PPP1R2 – Protein phosphatase inhibitor 2 in Homo sapiens [P41236] (entries 1 to 218 of 437)

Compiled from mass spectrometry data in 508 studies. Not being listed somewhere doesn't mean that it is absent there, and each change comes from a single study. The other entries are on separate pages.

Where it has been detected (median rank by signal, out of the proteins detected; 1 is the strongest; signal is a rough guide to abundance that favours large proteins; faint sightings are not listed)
  myotubes [rank 290 of 4800 (1 study)]
  CaOV3 cells [rank 380 of 5000 (1 study)]
  telencephalic organoids [rank 430 of 5900 (1 study)]
  ES-2 cells [rank 580 of 4800 (1 study)]
  NIH:OVCAR-3 cells [rank 760 of 4900 (1 study)]
  OPM-2 cells [rank 970 of 8100 (1 study)]
  OVSAHO cells [rank 830 of 5000 (1 study)]
  KURAMOCHI cells [rank 850 of 5100 (1 study)]
  AMO-1 cells [rank 1000 of 5300 (1 study)]
  lymphoma cell lines [rank 1400 of 9100 (1 study)]
  testis [rank 1100 of 5700 (1 study)]
  Ramos cells [rank 1100 of 5500 (4 studies, 320 to 1400)]
  LP-1 cells [rank 1300 of 8100 (1 study)]
  double-positive cells [rank 1100 of 5800 (1 study)]
  bronchoalveolar lavage fluid [rank 670 of 2000 (1 study)]
  IGROV1 cells [rank 1100 of 5200 (1 study)]
  neurons [rank 1200 of 5800 (1 study)]
  motor cortex [rank 880 of 3000 (1 study)]
  pancreatic cancer cell lines [rank 990 of 3500 (1 study)]
  colorectal cancer organoids [rank 1300 of 6200 (1 study)]
  CD4+CCR6+ T cells [rank 1200 of 5000 (1 study)]
  HMy2.C1R cells [rank 1500 of 7700 (1 study)]
  SW480 cells [rank 1600 of 7900 (5 studies, 260 to 3600)]
  iPSC-derived astrocytes (Homo sapiens with JC polyomavirus) [rank 1600 of 7600 (1 study)]
  T cells [rank 1300 of 5100 (3 studies, 960 to 2200)]
  iPSC-derived midbrain dopaminergic neurons [rank 1500 of 6800 (2 studies, 1400 to 1600)]
  SW480 and SW620 cells [rank 1100 of 3700 (1 study)]
  MCF7-TR cells [rank 680 of 1300 (1 study)]
  mature monocyte-derived dendritic cells (Homo sapiens with human herpesvirus 1) [rank 1200 of 3800 (1 study)]
  type 2 skeletal muscle fibers [rank 840 of 1900 (1 study)]
  GSC456 glioblastoma stem cells [rank 1600 of 7000 (1 study)]
  synovial fibroblasts [rank 900 of 2200 (1 study)]
  monocyte-derived mature dendritic cells (Homo sapiens with Human alphaherpesvirus 1) [rank 1200 of 3900 (1 study)]
  MEL202 R625G-DEG cells [rank 1700 of 7900 (1 study)]
  AGS cells [rank 1500 of 5300 (3 studies, 1500 to 1600)]
  skeletal muscle fibers [rank 910 of 2000 (2 studies, 400 to 1400)]
  sperm [rank 1400 of 5000 (3 studies, 980 to 4600)]
  monocyte-derived mature dendritic cells (Homo sapiens with Human alphaherpesvirus 2) [rank 1300 of 3900 (1 study)]
  tumor interstitial fluid [rank 990 of 2200 (1 study)]
  mature monocyte-derived dendritic cells (Homo sapiens with human herpesvirus 2) [rank 1300 of 3800 (1 study)]
  monocyte-derived mature dendritic cells [rank 1300 of 3900 (1 study)]
  SK-MEL-2 cells [rank 1800 of 6600 (1 study)]
  right atrium [rank 1600 of 5200 (2 studies, 1300 to 1800)]
  iPSC-derived neuronal cells [rank 1900 of 7600 (1 study)]
  AC16 cells (Homo sapiens with Severe acute respiratory syndrome coronavirus 2) [rank 1500 of 4400 (1 study)]
  neutrophils [rank 1200 of 2700 (2 studies, 590 to 1800)]
  iPSC-derived midbrain progenitor cells [rank 1900 of 6700 (1 study)]
  CD8+ T cells [rank 1100 of 2100 (1 study)]
  luminal progenitor cells [rank 1800 of 5800 (1 study)]
  Caco-2 cells [rank 2000 of 6800 (3 studies, 320 to 2400)]
  conventional CD4+ T cells [rank 1300 of 3000 (1 study)]
  hTERT RPE-1 cells [rank 2100 of 7800 (2 studies, 2000 to 2200)]
  MCF7 and T47D cells [rank 2100 of 7400 (1 study)]
  MRC-5 cells (Homo sapiens with Simian adenovirus Y25 with Severe acute respiratory syndrome coronavirus 2) [rank 1900 of 5900 (1 study)]
  SEM cells [rank 2200 of 8100 (1 study)]
  white matter [rank 2000 of 6900 (1 study)]
  T47D cells [rank 1900 of 5900 (3 studies, 1400 to 2100)]
  type 1 skeletal muscle fibers [rank 1100 of 1900 (1 study)]
  HGEK-16 gingival keratinocytes (Homo sapiens with Aggregatibacter actinomycetemcomitans) [rank 1400 of 3300 (1 study)]
  hippocampus [rank 1600 of 4200 (3 studies, 1400 to 2000)]
  cultured adipocytes [rank 1900 of 6000 (1 study)]
  bone marrow plasma cells [rank 1500 of 3900 (1 study)]
  skeletal muscle [rank 1300 of 2600 (10 studies, middle half 1000 to 1700)]
  Panc-1 cells [rank 2100 of 7200 (4 studies, 1600 to 2900)]
  HGEK-16 gingival keratinocytes [rank 1400 of 3100 (1 study)]
  mature monocyte-derived dendritic cells [rank 1600 of 3800 (1 study)]
  premotor cortex [rank 1500 of 3700 (1 study)]
  MRC-5 cells [rank 1900 of 5900 (1 study)]
  tear fluid [rank 1400 of 3100 (3 studies, 960 to 1800)]
  HPAF-II cells [rank 1800 of 4900 (1 study)]
  ovarian tumor [rank 2400 of 8900 (1 study)]
  EBC-1 cells [rank 2200 of 7100 (1 study)]
  left atrium [rank 1900 of 5300 (1 study)]
  intestinal organoid monolayers (Homo sapiens with microbial community) [rank 2100 of 6300 (1 study)]
  SNU-C5 cells (Homo sapiens with Escherichia coli) [rank 2500 of 9100 (1 study)]
  IMR-90 cells [rank 2200 of 7500 (1 study)]
  SW620 cells [rank 2100 of 6800 (3 studies, 1700 to 3600)]
  colorectal tumor [rank 2600 of 10000 (1 study)]
  CD3+ T cells [rank 1500 of 3100 (1 study)]
  monocyte-derived macrophages [rank 2000 of 5800 (3 studies, 250 to 2000)]
  HGEK-16 gingival keratinocytes (Homo sapiens with Aggregatibacter aphrophilus) [rank 1500 of 3300 (1 study)]
  LS180 cells [rank 2800 of 11000 (1 study)]
  MM.1S cells [rank 2100 of 6100 (4 studies, 1700 to 3900)]
  T2 cells [rank 1800 of 4700 (1 study)]
  PC-3 cells [rank 2300 of 7500 (4 studies, 1500 to 2700)]
  leukemic stem/progenitor cells [rank 2400 of 7800 (1 study)]
  SK-MEL-28 cells [rank 2800 of 11000 (1 study)]
  mammary xenograft tumor (Homo sapiens with Mus musculus) [rank 2400 of 8100 (1 study)]
  ABC-1 cells [rank 1600 of 3300 (1 study)]
  EGI-1 cells [rank 2100 of 5800 (1 study)]
  SNU-C5 cells [rank 2400 of 8000 (1 study)]
  mobilized peripheral blood CD34+ cells [rank 2500 of 8300 (1 study)]
  prostate cancer cells [rank 2700 of 9600 (1 study)]
  GAMG cells [rank 2300 of 7400 (1 study)]
  entorhinal cortex [rank 1900 of 4800 (1 study)]
  urothelial tumor cells [rank 1700 of 3700 (1 study)]
  left ventricle [rank 2100 of 5600 (4 studies, 1200 to 3400)]
  prefrontal cortex [rank 2000 of 5100 (2 studies, 1000 to 2900)]
  stem cell-derived islets [rank 1900 of 4700 (1 study)]
  differentiated neurons [rank 1600 of 3200 (1 study)]
  cortical organoids [rank 1900 of 4900 (2 studies, 1600 to 2200)]
  22Rv1 cells [rank 2100 of 5400 (2 studies, 1700 to 2400)]
  HGEK-16 gingival keratinocytes (Homo sapiens with Aggregatibacter aphrophilus with Aggregatibacter actinomycetemcomitans) [rank 1600 of 3300 (1 study)]
  regulatory T cells [rank 1600 of 3100 (1 study)]
  MCF7 cells [rank 2300 of 6600 (13 studies, middle half 1800 to 3100)]
  Caco-2 cells (Homo sapiens with Severe acute respiratory syndrome coronavirus 2) [rank 2100 of 5200 (3 studies, 1900 to 2400)]
  LPS141 cells [rank 2400 of 6600 (1 study)]
  HEK293 cells [rank 2400 of 7100 (20 studies, middle half 1700 to 4000)]
  infrarenal aorta [rank 1400 of 2300 (1 study)]
  aortic smooth muscle cells [rank 2100 of 5300 (1 study)]
  SNU-423 cells [rank 2400 of 6600 (1 study)]
  OCI-AML3 cells [rank 1900 of 4300 (1 study)]
  1321N1 cells [rank 3000 of 11000 (1 study)]
  colon goblet cells [rank 2400 of 6800 (1 study)]
  BeWo b30 cells [rank 1900 of 4000 (1 study)]
  head and neck squamous cell carcinoma tumor [rank 2800 of 9200 (1 study)]
  colon organoids [rank 2600 of 7500 (1 study)]
  Huh7 cells (Homo sapiens with SARS coronavirus) [rank 2400 of 6500 (1 study)]
  JHOC-5 cells [rank 2500 of 6900 (2 studies, 550 to 4400)]
  143B cells [rank 2000 of 4500 (1 study)]
  substantia nigra [rank 2200 of 5200 (1 study)]
  CA1 region of hippocampus [rank 2200 of 5300 (1 study)]
  pancreas [rank 2400 of 6200 (1 study)]
  AC16 cells [rank 2400 of 6500 (2 studies, 2000 to 2800)]
  Merkel cell carcinoma xenograft tumor (Homo sapiens with Mus musculus) [rank 3100 of 11000 (1 study)]
  HEK293T cells [rank 2600 of 7300 (15 studies, middle half 1800 to 3200)]
  coronary artery smooth muscle cells [rank 1800 of 3600 (2 studies, 1600 to 2100)]
  glioblastoma stem cells [rank 1800 of 3400 (1 study)]
  VL-17A cells [rank 2400 of 6100 (1 study)]
  interventricular septum [rank 2300 of 5400 (1 study)]
  coronary artery endothelial cells [rank 2100 of 4700 (3 studies, 1700 to 2700)]
  lymph node [rank 1400 of 2000 (1 study)]
  LX-2 cells [rank 2600 of 7300 (2 studies, 1800 to 3500)]
  SW1463 cells [rank 2900 of 8600 (1 study)]
  tumor [rank 2400 of 6200 (1 study)]
  OKF6/TERT1 cells [rank 2000 of 4100 (1 study)]
  internal thoracic artery endothelial cells [rank 1700 of 3000 (1 study)]
  peripheral blood mononuclear cells [rank 1900 of 3700 (2 studies, 1100 to 2700)]
  Capan-2 cells [rank 2200 of 4900 (1 study)]
  RERF-LC-KJ cells [rank 1800 of 3300 (1 study)]
  Kasumi-1 cells [rank 2000 of 4200 (1 study)]
  Ewing sarcoma xenograft tumors (Homo sapiens with Mus musculus) [rank 2400 of 5600 (1 study)]
  frontal cortex [rank 2300 of 5500 (2 studies, 1400 to 3300)]
  SeAx cells [rank 1900 of 3500 (1 study)]
  induced neurons [rank 2800 of 7600 (3 studies, 2000 to 3400)]
  trophoblast stem cells [rank 2100 of 4400 (1 study)]
  HCT116 cells [rank 2700 of 7000 (12 studies, middle half 2300 to 3400)]
  BJ-5ta cells [rank 2600 of 6400 (1 study)]
  T-ALL cells [rank 2800 of 7500 (1 study)]
  DAOY cells [rank 2700 of 7000 (1 study)]
  keratinocytes [rank 2000 of 3800 (1 study)]
  blood platelets [rank 2000 of 3700 (2 studies, 1400 to 2500)]
  LS174T cells [rank 2500 of 6000 (1 study)]
  metastatic pancreatic ductal adenocarcinoma tumor [rank 2700 of 7000 (1 study)]
  A2780 cells [rank 2800 of 7300 (3 studies, 1100 to 3700)]
  Hep3B2.1-7 cells [rank 2600 of 6600 (1 study)]
  HPNE cells [rank 2300 of 4900 (1 study)]
  1BR3-hTERT cells [rank 2800 of 7400 (1 study)]
  DLD-1 cells [rank 3200 of 9300 (2 studies, 2100 to 4300)]
  Burkitt lymphoma tumor [rank 2300 of 4900 (1 study)]
  SH-SY5Y cells [rank 3100 of 9000 (6 studies, 2200 to 5500)]
  pancreatic neuroendocrine neoplasm [rank 2800 of 7000 (1 study)]
  H1299 cells [rank 2900 of 7500 (2 studies, 2600 to 3200)]
  synovial membrane [rank 2800 of 7000 (1 study)]
  Patu-T cells [rank 1800 of 2800 (1 study)]
  iPSC-derived microglia [rank 2700 of 6500 (1 study)]
  PSN1 cells [rank 3200 of 8900 (1 study)]
  MDA-MB-231 cells [rank 2700 of 6400 (14 studies, middle half 1800 to 3200)]
  cholangiocytes [rank 2900 of 7500 (1 study)]
  hippocampal graft (Homo sapiens with Mus musculus) [rank 3000 of 7600 (1 study)]
  breast tumor [rank 2600 of 5800 (2 studies, 2300 to 2900)]
  neuroepithelial stem cells [rank 1900 of 3200 (1 study)]
  Huh7 cells [rank 2900 of 7500 (8 studies, middle half 2400 to 3800)]
  ARPE-19 cells [rank 3100 of 8300 (1 study)]
  low-grade serous ovarian carcinoma cell lines [rank 2500 of 5500 (1 study)]
  HFFF-TERT fibroblasts (Homo sapiens with Human betaherpesvirus 5) [rank 2900 of 7000 (2 studies, 2700 to 3000)]
  prostate [rank 2300 of 4700 (2 studies, 1700 to 3000)]
  platelets [rank 2100 of 3800 (2 studies, 1800 to 2400)]
  heart [rank 1900 of 3000 (2 studies, 880 to 2900)]
  pancreatic cancer cells [rank 2900 of 7000 (2 studies, 2200 to 3600)]
  naive pluripotent stem cells [rank 2300 of 4300 (1 study)]
  NALM-6 cells [rank 3100 of 8100 (1 study)]
  umbilical vein endothelial cells [rank 2700 of 5900 (2 studies, 1700 to 3700)]
  MIA PaCa-2 cells [rank 2800 of 6400 (6 studies, 1700 to 3800)]
  spleen [rank 2000 of 3200 (1 study)]
  cerebral organoids [rank 2900 of 6800 (2 studies, 2700 to 3000)]
  perirhinal cortex [rank 2500 of 4900 (1 study)]
  fibroblasts (Homo sapiens with human cytomegalovirus) [rank 2900 of 6600 (1 study)]
  JSQ-3 cells [rank 2000 of 3300 (1 study)]
  A375 cells [rank 2800 of 6000 (6 studies, 2200 to 3700)]
  BE(2)-C cells [rank 3100 of 7400 (1 study)]
  mesenchymal stem cells [rank 2800 of 6300 (1 study)]
  K562 cells [rank 3000 of 7000 (13 studies, middle half 2200 to 3400)]
  THP-1 macrophages [rank 2500 of 4900 (3 studies, 430 to 3200)]
  SCC61 cells [rank 2100 of 3300 (1 study)]
  A375R cells [rank 2700 of 5600 (1 study)]
  cancer cell lines [rank 2900 of 6600 (1 study)]
  LM2 cells [rank 3100 of 7400 (1 study)]
  endothelial cells [rank 2400 of 4300 (1 study)]
  lung tumor [rank 2800 of 5900 (2 studies, 2600 to 3000)]
  colon [rank 2500 of 4800 (3 studies, 1700 to 3200)]
  HEL cells [rank 2700 of 5500 (1 study)]
  skin [rank 2300 of 4100 (2 studies, 1700 to 2900)]
  U937 cells [rank 2600 of 5100 (4 studies, 2100 to 2800)]
  liver [rank 3200 of 7500 (2 studies, 2600 to 3800)]
  prostate cancer organoids [rank 3100 of 7100 (1 study)]
  cardiac fibroblasts [rank 2300 of 3900 (1 study)]
  BT-549 cells [rank 3100 of 7200 (2 studies, 2300 to 4000)]
  BT-474 cells [rank 3400 of 8000 (2 studies, 2800 to 3900)]
  HT-1080 cells [rank 3500 of 8500 (2 studies, 3200 to 3700)]
  melanoma [rank 3200 of 7400 (2 studies, 2400 to 4100)]
  iPSC-derived astrocytes [rank 3100 of 6900 (2 studies, 2800 to 3500)]
  pluripotent stem cells [rank 2800 of 5600 (1 study)]
  U1 cells (Homo sapiens with Human immunodeficiency virus 1) [rank 3000 of 6400 (1 study)]
  urothelial tumoroids [rank 2300 of 3800 (1 study)]
  blood neutrophils [rank 2500 of 4200 (4 studies, 2100 to 3200)]
  lentoid bodies [rank 3600 of 8700 (1 study)]
  LNCaP cells [rank 3100 of 6700 (3 studies, 1900 to 3900)]